Title: PGIP2, Polygalacturonase inhibitor 2 in Arabidopsis thaliana

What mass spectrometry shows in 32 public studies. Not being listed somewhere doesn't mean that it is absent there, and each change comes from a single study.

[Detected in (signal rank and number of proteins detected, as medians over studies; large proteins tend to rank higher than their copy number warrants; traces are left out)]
  cell suspension culture	no. 520 of 4800 (1 study)
  whole plant	no. 1200 of 4500 (4 studies, 690 to 1700)
  root	no. 1600 of 6600 (3 studies, 380 to 2000)
  leaf	no. 1200 of 3100 (4 studies, 190 to 1400)
  rosette	no. 1700 of 4600 (2 studies, 1000 to 2400)
  leaf epidermis (Arabidopsis thaliana with Fusarium graminearum)	no. 1600 of 3600 (1 study)
  cultured cells	no. 1600 of 3100 (2 studies, 1500 to 1700)
  leaf epidermis	no. 1800 of 3700 (1 study)
  seedling (Arabidopsis thaliana with Actinacidiphila bryophytorum)	no. 1500 of 2400 (1 study)
  seedling	no. 2200 of 4500 (8 studies, middle half 1900 to 2800)
  seedling (Arabidopsis thaliana with Actinacidiphila cocklensis)	no. 1600 of 2400 (1 study)
  shoot	no. 2400 of 5200 (4 studies, 310 to 3400)

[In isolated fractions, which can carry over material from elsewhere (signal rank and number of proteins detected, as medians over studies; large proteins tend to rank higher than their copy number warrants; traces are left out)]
  leaf apoplast, apoplastic fluid (Arabidopsis thaliana with Albugo candida)	no. 36 of 2000 (1 study)
  rosette, apoplast	no. 53 of 820 (1 study)
  leaf apoplast, apoplastic fluid	no. 92 of 1400 (2 studies, 30 to 150)
  leaf apoplast, apoplastic fluid (Arabidopsis thaliana with Albugo laibachii)	no. 160 of 2000 (1 study)
  leaf, cell wall	no. 240 of 2300 (1 study)

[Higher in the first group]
  pNHP2 line vs wild type, in leaves of 28-day-old Arabidopsis thaliana plants: 1.9x (n=3)
  150 mM NaCl for 2 days vs untreated, in Col-0, in seedlings of Arabidopsis thaliana Col-0: 3.4x (n=3)
  150 mM NaCl for 2 days vs untreated, in bes1-D, in seedlings of Arabidopsis thaliana bes1-D mutant: 4.8x (n=3)
  snap33-1 mutant vs wild type, in 12-day-old Arabidopsis thaliana seedlings: 9x (n=3)
  light-grown vs dark-grown, in Arabidopsis thaliana cell suspension cultures: 4.9x (n=4)

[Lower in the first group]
  ciaf1-1 mutant vs wild type Col-0, in leaves of mature rosette of Arabidopsis thaliana: 1.4x (n=2)